== Library-matched metabolites in fetal mouse intestine from a saline-control pregnancy ==

Intestine was taken from a mouse fetus whose mother was a saline-injected control in a maternal immune activation study, a model used to study how infection-like immune activation during pregnancy affects offspring. Compounds were identified by matching MS/MS fragment spectra to reference libraries, so only a small subset of the metabolites present is named.

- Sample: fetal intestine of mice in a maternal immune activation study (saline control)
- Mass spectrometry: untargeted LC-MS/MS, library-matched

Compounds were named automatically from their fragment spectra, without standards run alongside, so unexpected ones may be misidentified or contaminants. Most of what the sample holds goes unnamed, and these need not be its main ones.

- Glutamic acid
- Inosine
- N6-Succinyladenosine
- Phenylalanine

Inosine is a purine nucleoside, and N6-succinyladenosine is the dephosphorylated form of adenylosuccinate, an intermediate of purine nucleotide synthesis; purine metabolism is active in rapidly growing fetal tissue. The remaining identifications are common amino acids.